# Arabidopsis thaliana At5g47430 (E3 ubiquitin ligase PQT3-like) [B9DFV2]

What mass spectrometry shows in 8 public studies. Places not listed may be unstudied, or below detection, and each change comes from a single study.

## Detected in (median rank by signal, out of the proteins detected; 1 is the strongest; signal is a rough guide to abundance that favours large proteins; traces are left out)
- seedling — no. 2800 of 6100 (2 studies, 1400 to 4200)

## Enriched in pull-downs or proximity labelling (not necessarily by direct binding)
- AtGRP7 RNA-bait pull-down vs empty beads, in pull-downs with beads from nucleoplasmic protein extract of Arabidopsis thaliana: 2.4× (n=4)
- GBPL3-TurboID-3HA pull-down vs wild-type control pull-down, in streptavidin pull-downs from biotin-treated 7-day-old Arabidopsis thaliana seedlings: quantified only in GBPL3 bait (n=2)
- ACINUS-TurboID vs TurboID-YFP control, in streptavidin pull-downs from 10-day-old Arabidopsis thaliana seedlings: 8.7× (n=3)
- PININ-TurboID vs TurboID-YFP control, in streptavidin pull-downs from 10-day-old Arabidopsis thaliana seedlings: 71× (n=3)
- SR45-TurboID vs TurboID-YFP control, in streptavidin pull-downs from 10-day-old Arabidopsis thaliana seedlings: 54× (n=3)
- CRWN2-TurboID pull-down vs wild-type control, in streptavidin pull-downs from one-week-old Arabidopsis thaliana seedlings: quantified only in CRWN2 bait (n=3)
- CRWN3-TurboID pull-down vs wild-type control, in streptavidin pull-downs from one-week-old Arabidopsis thaliana seedlings: quantified only in CRWN3 bait (n=3)
- RSB-TurboID pull-down vs YFP-TurboID control, in streptavidin pull-downs from biotin-treated Arabidopsis thaliana seedlings expressing TurboID fusions: 2.1× (n=3)

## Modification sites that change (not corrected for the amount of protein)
- S872 phosphorylation (B9DFV2): phosphate vs phosphite, in Arabidopsis thaliana suspension cell cultures: 6.5× higher (n=3)
- T390 phosphorylation (B9DFV2): phosphate vs phosphate-starved, in Arabidopsis thaliana suspension cell cultures: 2.5× higher (n=4)